## Deoxyribose phosphate

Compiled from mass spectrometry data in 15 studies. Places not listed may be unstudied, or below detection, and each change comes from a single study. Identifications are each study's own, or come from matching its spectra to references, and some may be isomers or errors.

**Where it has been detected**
- infected red blood cells (Plasmodium falciparum with Homo sapiens)	4 studies
- cultured cells (Escherichia coli)	1 study
- blood plasma (Homo sapiens)	1 study
- saliva (Homo sapiens)	1 study
- red blood cells (Homo sapiens)	1 study
- U2OS cells (Homo sapiens)	1 study
- MIA PaCa-2 cells (Homo sapiens)	1 study
- A-498 cells (Homo sapiens)	1 study
- UMRC-2 cells (Homo sapiens)	1 study
- UMRC-6 cells (Homo sapiens)	1 study
- cecal contents (Mus musculus)	1 study
- stress erythroid progenitors (Mus musculus)	1 study
- CD8+ T cells (Mus musculus)	1 study
- cecal microbiota (microbial community)	1 study

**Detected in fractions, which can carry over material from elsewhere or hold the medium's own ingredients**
- cardiac fibroblasts, culture medium (Homo sapiens)	1 study

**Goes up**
- medium dose tempol vs control, in gut microbiota isolated from the cecal contents of 6-week-old male C57BL/6J mice, incubated in vitro under anaerobic conditions: 1.7× (n=6)
- high dose tempol vs control, in gut microbiota isolated from the cecal contents of 6-week-old male C57BL/6J mice, incubated in vitro under anaerobic conditions: 1.7× (n=6)
- AZD0156 (10x IC50, 2.5 h) vs no drug, in magnetically purified Plasmodium falciparum 3D7-infected red blood cells: 2.2× (n=3)